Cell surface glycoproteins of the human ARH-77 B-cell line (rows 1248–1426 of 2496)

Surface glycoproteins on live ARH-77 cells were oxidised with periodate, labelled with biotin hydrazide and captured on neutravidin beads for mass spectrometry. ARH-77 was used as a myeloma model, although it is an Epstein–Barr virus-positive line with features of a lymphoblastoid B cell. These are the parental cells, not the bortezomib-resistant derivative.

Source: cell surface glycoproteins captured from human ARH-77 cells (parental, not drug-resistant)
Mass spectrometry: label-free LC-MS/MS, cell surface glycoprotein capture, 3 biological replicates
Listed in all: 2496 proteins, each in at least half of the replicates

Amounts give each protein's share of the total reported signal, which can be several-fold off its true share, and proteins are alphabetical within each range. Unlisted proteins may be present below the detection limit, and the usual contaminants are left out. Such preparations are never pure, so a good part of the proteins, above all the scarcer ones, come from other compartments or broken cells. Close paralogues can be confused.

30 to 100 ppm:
ABT1, Activator of basal transcription 1 [usual location: nucleus and nucleolus]
AIFM1, Apoptosis-inducing factor 1, mitochondrial [usual location: mitochondrion and cytoplasm]
ANXA7, Annexin A7
AP1G1, AP-1 complex subunit gamma-1 [usual location: Golgi and cytoplasmic vesicle]
ARF5, ADP-ribosylation factor 5 [usual location: Golgi and cytoplasm]
ARPC4, Actin-related protein 2/3 complex subunit 4 [usual location: cytoplasm and cytoskeleton]
ASNS, Asparagine synthetase [glutamine-hydrolyzing]
ATL2, Atlastin-2 [usual location: endoplasmic reticulum]
ATXN2, Ataxin-2 [usual location: cytoplasm]
BAG2, BAG family molecular chaperone regulator 2
BAZ1A, Bromodomain adjacent to zinc finger domain protein 1A [usual location: nucleus]
BAZ2A, Bromodomain adjacent to zinc finger domain protein 2A [usual location: nucleus and nucleolus]
BCKDHA, 2-oxoisovalerate dehydrogenase subunit alpha, mitochondrial [usual location: mitochondrion]
BCLAF1, Bcl-2-associated transcription factor 1 [usual location: cytoplasm and nucleus]
BMS1, Ribosome biogenesis protein BMS1 homolog [usual location: nucleus and nucleolus]
CAPZA1, F-actin-capping protein subunit alpha-1 [usual location: cytoplasm and cytoskeleton]
CCNT1, Cyclin-T1 [usual location: nucleus]
CDC5L, Cell division cycle 5-like protein [usual location: nucleus and cytoplasm]
CDK11B/CDK11A, Cyclin-dependent kinase 11B [usual location: cytoplasm and nucleus]
CLINT1, Clathrin interactor 1 [usual location: cytoplasm and perinuclear region]
CNOT3, CCR4-NOT transcription complex subunit 3 [usual location: cytoplasm and nucleus]
COG1, Conserved oligomeric Golgi complex subunit 1 [usual location: Golgi]
COG4, Conserved oligomeric Golgi complex subunit 4 [usual location: cytoplasm and cytosol]
COIL, Coilin [usual location: nucleus and cajal body]
COPE, Coatomer subunit epsilon [usual location: cytoplasm and Golgi]
COQ5, 2-methoxy-6-polyprenyl-1,4-benzoquinol methylase, mitochondrial [usual location: mitochondrion]
COX6C, Cytochrome c oxidase subunit 6C [usual location: mitochondrion]
CPSF1, Cleavage and polyadenylation specificity factor subunit 1 [usual location: nucleus and nucleoplasm]
CUL1, Cullin-1
CUL5, Cullin-5 [usual location: nucleus]
DDX28, Probable ATP-dependent RNA helicase DDX28 [usual location: nucleus and mitochondrion]
DECR1, 2,4-dienoyl-CoA reductase [(3E)-enoyl-CoA-producing], mitochondrial [usual location: mitochondrion]
DHCR24, Delta(24)-sterol reductase [usual location: endoplasmic reticulum and Golgi]
DIAPH1, Protein diaphanous homolog 1 [usual location: cell membrane and cell projection]
DIDO1, Death-inducer obliterator 1 [usual location: cytoplasm and nucleus]
DNAJC11, DnaJ homolog subfamily C member 11 [usual location: mitochondrion]
DNTTIP2, Deoxynucleotidyltransferase terminal-interacting protein 2 [usual location: nucleus and nucleolus]
DRG1, Developmentally-regulated GTP-binding protein 1 [usual location: nucleus and cytoplasm]
DTYMK, Thymidylate kinase
DYNLL1, Dynein light chain 1, cytoplasmic [usual location: cytoplasm and cytoskeleton]
EIF2B3, Translation initiation factor eIF2B subunit gamma [usual location: cytoplasm and cytosol]
EIF2B5, Translation initiation factor eIF2B subunit epsilon [usual location: cytoplasm and cytosol]
EML4, Echinoderm microtubule-associated protein-like 4 [usual location: cytoplasm and cytoskeleton]
ERGIC1, Endoplasmic reticulum-Golgi intermediate compartment protein 1 [usual location: endoplasmic reticulum and Golgi]
ERP29, Endoplasmic reticulum resident protein 29 [usual location: endoplasmic reticulum and melanosome]
FAM171A2, Protein FAM171A2 [usual location: membrane]
FASTKD2, FAST kinase domain-containing protein 2, mitochondrial [usual location: mitochondrion]
FN1, Fibronectin [usual location: secreted and extracellular space]
G3BP1, Ras GTPase-activating protein-binding protein 1 [usual location: cytoplasm and cytosol]
GATAD2B, Transcriptional repressor p66-beta [usual location: nucleus and chromosome]
GNE, Bifunctional UDP-N-acetylglucosamine 2-epimerase/N-acetylmannosamine kinase [usual location: cytoplasm and cytosol]
GPR15, G-protein coupled receptor 15 [usual location: cell membrane]
GPR55, G-protein coupled receptor 55 [usual location: cell membrane]
HNRNPAB, Heterogeneous nuclear ribonucleoprotein A/B [usual location: nucleus and cytoplasm]
HSD17B4, Peroxisomal multifunctional enzyme type 2 [usual location: peroxisome]
HVCN1, Voltage-gated hydrogen channel 1 [usual location: cell membrane and apical cell membrane]
ICOSLG, ICOS ligand [usual location: cell membrane]
IGF2BP1, Insulin-like growth factor 2 mRNA-binding protein 1 [usual location: nucleus and cytoplasm]
IL10RB, Interleukin-10 receptor subunit beta [usual location: membrane]
ILVBL, 2-hydroxyacyl-CoA lyase 2 [usual location: endoplasmic reticulum]
INTS11, Integrator complex subunit 11 [usual location: nucleus and cytoplasm]
INTS3, Integrator complex subunit 3 [usual location: nucleus and cytoplasm]
IPO11, Importin-11 [usual location: cytoplasm and nucleus]
ITCH, E3 ubiquitin-protein ligase Itchy homolog [usual location: cell membrane and cytoplasm]
ITGAX, Integrin alpha-X [usual location: membrane]
KDM2A, Lysine-specific demethylase 2A [usual location: nucleus and nucleoplasm]
LCK, Tyrosine-protein kinase Lck [usual location: cell membrane and cytoplasm]
LPCAT1, Lysophosphatidylcholine acyltransferase 1 [usual location: endoplasmic reticulum and Golgi]
LPXN, Leupaxin [usual location: cytoplasm and cell junction]
MAN1B1, Endoplasmic reticulum mannosyl-oligosaccharide 1,2-alpha-mannosidase [usual location: endoplasmic reticulum]
MAP1B, Microtubule-associated protein 1B [usual location: cytoplasm and cytoskeleton]
MAP1S, Microtubule-associated protein 1S [usual location: nucleus and cytoplasm]
MAP2K7, Dual specificity mitogen-activated protein kinase kinase 7 [usual location: nucleus and cytoplasm]
MAT2A, S-adenosylmethionine synthase isoform type-2
MBD2, Methyl-CpG-binding domain protein 2 [usual location: nucleus and chromosome]
MBOAT7, Membrane-bound acylglycerophosphatidylinositol O-acyltransferase MBOAT7 [usual location: endoplasmic reticulum]
ME2, NAD-dependent malic enzyme, mitochondrial [usual location: mitochondrion]
MFNG, Beta-1,3-N-acetylglucosaminyltransferase manic fringe [usual location: Golgi]
MKRN2, E3 ubiquitin-protein ligase makorin-2 [usual location: cytoplasm and nucleus]
MLEC, Malectin [usual location: endoplasmic reticulum]
MRPL24, Large ribosomal subunit protein uL24m [usual location: mitochondrion]
MRPL43, Large ribosomal subunit protein mL43 [usual location: mitochondrion]
MRPL47, Large ribosomal subunit protein uL29m [usual location: mitochondrion]
MRPS27, Small ribosomal subunit protein mS27 [usual location: cytoplasm and mitochondrion]
MRPS34, Small ribosomal subunit protein mS34 [usual location: mitochondrion]
MSTO1, Protein misato homolog 1 [usual location: mitochondrion and cytoplasm]
MYL12A/MYL12B/MYL9, Myosin regulatory light chain 12A
NHP2, H/ACA ribonucleoprotein complex subunit 2 [usual location: nucleus and nucleolus]
NIPBL, Nipped-B-like protein [usual location: nucleus and chromosome]
NKAP/NKAPL, NF-kappa-B-activating protein [usual location: nucleus]
NOL10, Nucleolar protein 10 [usual location: nucleus and nucleolus]
NOP10, H/ACA ribonucleoprotein complex subunit 3 [usual location: nucleus and nucleolus]
NOP14, Nucleolar protein 14 [usual location: nucleus and nucleolus]
NSUN5, 28S rRNA (cytosine-C(5))-methyltransferase [usual location: nucleus and nucleolus]
NUFIP2, FMR1-interacting protein NUFIP2 [usual location: nucleus and cytoplasm]
NUP155, Nuclear pore complex protein Nup155 [usual location: nucleus and nuclear pore complex]
NUP62, Nuclear pore glycoprotein p62 [usual location: nucleus and nuclear pore complex]
ORC3, Origin recognition complex subunit 3 [usual location: nucleus and chromosome]
OSGEP, tRNA N6-adenosine threonylcarbamoyltransferase [usual location: cytoplasm and nucleus]
OXCT1, Succinyl-CoA:3-ketoacid coenzyme A transferase 1, mitochondrial [usual location: mitochondrion]
PA2G4, Proliferation-associated protein 2G4 [usual location: cytoplasm and nucleus]
PARP14, Protein mono-ADP-ribosyltransferase PARP14 [usual location: nucleus and cytoplasm]
PDHB, Pyruvate dehydrogenase E1 component subunit beta, mitochondrial [usual location: mitochondrion]
PHIP, PH-interacting protein [usual location: nucleus]
PI4KA, Phosphatidylinositol 4-kinase alpha [usual location: cytoplasm and cell membrane]
PIGK, GPI-anchor transamidase [usual location: endoplasmic reticulum]
PMPCA, Mitochondrial-processing peptidase subunit alpha [usual location: mitochondrion]
POLR1B, DNA-directed RNA polymerase I subunit RPA2 [usual location: nucleus and nucleolus]
PPP6R3, Serine/threonine-protein phosphatase 6 regulatory subunit 3 [usual location: cytoplasm and nucleus]
PRNP, Major prion protein [usual location: cell membrane and Golgi]
PRPF38A, Pre-mRNA-splicing factor 38A [usual location: nucleus]
PSMA4, Proteasome subunit alpha type-4 [usual location: cytoplasm and nucleus]
PSMB2, Proteasome subunit beta type-2 [usual location: cytoplasm and nucleus]
PSMD13, 26S proteasome non-ATPase regulatory subunit 13
PSMD5, 26S proteasome non-ATPase regulatory subunit 5
PSMD6, 26S proteasome non-ATPase regulatory subunit 6
QSOX2, Sulfhydryl oxidase 2 [usual location: membrane and secreted]
RAB18, Ras-related protein Rab-18 [usual location: endoplasmic reticulum and Golgi]
RAB1A, Ras-related protein Rab-1A [usual location: Golgi and endoplasmic reticulum]
RAB5C, Ras-related protein Rab-5C [usual location: cell membrane and early endosome membrane]
RECQL, ATP-dependent DNA helicase Q1 [usual location: nucleus]
RHOG, Rho-related GTP-binding protein RhoG [usual location: cell membrane]
RHOT2, Mitochondrial Rho GTPase 2 [usual location: mitochondrion]
RNF149, E3 ubiquitin-protein ligase RNF149 [usual location: membrane]
RPP30, Ribonuclease P protein subunit p30 [usual location: nucleus and nucleolus]
S1PR2, Sphingosine 1-phosphate receptor 2 [usual location: cell membrane]
SACS, Sacsin [usual location: cytoplasm]
SAP18, Histone deacetylase complex subunit SAP18 [usual location: nucleus and cytoplasm]
SCARB2, Lysosome membrane protein 2 [usual location: lysosome]
SDF4, 45 kDa calcium-binding protein [usual location: Golgi and cytoplasm]
SEC63, Translocation protein SEC63 homolog [usual location: endoplasmic reticulum]
SERBP1, SERPINE1 mRNA-binding protein 1 [usual location: cytoplasm and nucleus]
SFXN4, Sideroflexin-4 [usual location: mitochondrion]
SGPL1, Sphingosine-1-phosphate lyase 1 [usual location: endoplasmic reticulum]
SLC30A7, Zinc transporter 7 [usual location: Golgi and cytoplasmic vesicle]
SLC39A8, Metal cation symporter ZIP8 [usual location: cell membrane and lysosome]
SLC45A4, Solute carrier family 45 member 4 [usual location: membrane]
SMARCB1, SWI/SNF-related matrix-associated actin-dependent regulator of chromatin subfamily B member 1 [usual location: nucleus]
SMC5, Structural maintenance of chromosomes protein 5 [usual location: nucleus and chromosome]
SQOR, Sulfide:quinone oxidoreductase, mitochondrial [usual location: mitochondrion]
SRRT, Serrate RNA effector molecule homolog [usual location: nucleus and nucleoplasm]
SSR1, Translocon-associated protein subunit alpha [usual location: endoplasmic reticulum]
STRBP, Spermatid perinuclear RNA-binding protein [usual location: cytoplasm]
SUN1, SUN domain-containing protein 1 [usual location: nucleus]
SUZ12, Polycomb protein SUZ12 [usual location: nucleus]
SYMPK, Symplekin [usual location: cytoplasm and cytoskeleton]
TAPBP, Tapasin [usual location: endoplasmic reticulum]
TBK1, Serine/threonine-protein kinase TBK1 [usual location: cytoplasm]
TBL2, Transducin beta-like protein 2
TES, Testin [usual location: cytoplasm and cell junction]
TFAM, Transcription factor A, mitochondrial [usual location: mitochondrion]
THEM6, Protein THEM6 [usual location: secreted]
TIMM23/TIMM23B, Mitochondrial import inner membrane translocase subunit Tim23 [usual location: mitochondrion]
TIMM29, Mitochondrial import inner membrane translocase subunit Tim29 [usual location: mitochondrion]
TLE3, Transducin-like enhancer protein 3 [usual location: nucleus]
TMCO1, Calcium load-activated calcium channel [usual location: endoplasmic reticulum and Golgi]
TMEM263, Transmembrane protein 263 [usual location: membrane]
TNFRSF13C, Tumor necrosis factor receptor superfamily member 13C [usual location: membrane]
TNFRSF1B, Tumor necrosis factor receptor superfamily member 1B [usual location: cell membrane and secreted]
TNFSF9, Tumor necrosis factor ligand superfamily member 9 [usual location: membrane]
TOMM22, Mitochondrial import receptor subunit TOM22 homolog [usual location: mitochondrion]
TRPM7, Transient receptor potential cation channel subfamily M member 7 [usual location: cell membrane and cytoplasmic vesicle membrane]
TTLL12, Tubulin--tyrosine ligase-like protein 12 [usual location: cytoplasm and midbody]
TUBB2A, Tubulin beta-2A chain [usual location: cytoplasm and cytoskeleton]
TUBB3, Tubulin beta-3 chain [usual location: cytoplasm and cytoskeleton]
UGGT1, UDP-glucose:glycoprotein glucosyltransferase 1 [usual location: endoplasmic reticulum]
USP10, Ubiquitin carboxyl-terminal hydrolase 10 [usual location: cytoplasm and nucleus]
VIRMA, Protein virilizer homolog [usual location: nucleus and nucleoplasm]
VPS51, Vacuolar protein sorting-associated protein 51 homolog [usual location: Golgi and recycling endosome]
WASHC5, WASH complex subunit 5 [usual location: cytoplasm and cytosol]
WDR1, WD repeat-containing protein 1 [usual location: cytoplasm and cytoskeleton]
WDR12, Ribosome biogenesis protein WDR12 [usual location: nucleus and nucleolus]
YTHDC1, YTH domain-containing protein 1 [usual location: nucleus]
YWHAG, 14-3-3 protein gamma [usual location: cytoplasm and cytosol]
ZCCHC8, Zinc finger CCHC domain-containing protein 8 [usual location: nucleus and nucleoplasm]
ZNF207, BUB3-interacting and GLEBS motif-containing protein ZNF207 [usual location: nucleus and chromosome]
ZNF384, Zinc finger protein 384 [usual location: nucleus]
ZNF574, Zinc finger protein 574 [usual location: nucleus]
ZNF622, Cytoplasmic 60S subunit biogenesis factor ZNF622 [usual location: cytoplasm and nucleus]